Escherichia coli yaeP (UPF0253 protein YaeP) [P0A8K5]

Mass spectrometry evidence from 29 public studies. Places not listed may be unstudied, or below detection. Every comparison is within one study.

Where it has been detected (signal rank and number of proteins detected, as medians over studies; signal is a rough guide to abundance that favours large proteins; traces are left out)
  cultured cells — rank 1000 of 2000 (25 studies, middle half 780 to 1200)
  biofilm (Proteus mirabilis with Escherichia coli with Enterococcus faecalis) — rank 2200 of 5700 (1 study)
  biofilm (Proteus mirabilis with Escherichia coli) — rank 2200 of 5300 (1 study)

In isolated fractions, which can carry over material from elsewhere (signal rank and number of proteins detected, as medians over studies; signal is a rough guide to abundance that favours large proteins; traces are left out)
  cultured cells, insoluble fraction — rank 630 of 2200 (1 study)

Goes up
  L31 deletion vs wild type — Escherichia coli K-12 MG1655 cells — 1.6-fold (n=3)
  editing-deficient IleRS vs wild-type IleRS, both with clpB deletion and norvaline added — Escherichia coli K-12 cells — 1.7-fold (n=4)
  valine added vs no addition, editing-deficient IleRS — Escherichia coli K-12 cells — 1.6-fold (n=4)
  aerobic vs anaerobic growth, wild type — Escherichia coli K-12 MG1655 cells grown in MOPS glucose minimal medium — 3.9-fold (n=3)
  early stationary phase vs exponential phase — Escherichia coli K-12 DH5α cells grown in M9LB medium — 1.4-fold (n=3)
  Resc4 expression vs natural metC expression — soluble fraction of E. coli delta metC cells grown in minimal medium to stationary phase — 2.7-fold (n=3)

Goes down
  tusA deletion vs wild type — Escherichia coli BW25113 cells grown anaerobically in LB with nitrate — 2.2-fold (n=3)
  mnmA deletion vs wild type — Escherichia coli BW25113 cells grown anaerobically in LB with nitrate — 2.1-fold (n=3)
  glucose plus casamino acids vs glucose only, wild type — Escherichia coli BW25113 cells grown in M9 minimal medium — 1.6-fold (n=3)
  glucose plus casamino acids vs glucose only, argR deletion — Escherichia coli BW25113 cells grown in M9 minimal medium — 1.6-fold (n=3)
  glucose plus casamino acids vs glucose only, strain LY177 — Escherichia coli cells grown in M9 minimal medium — 1.8-fold (n=3)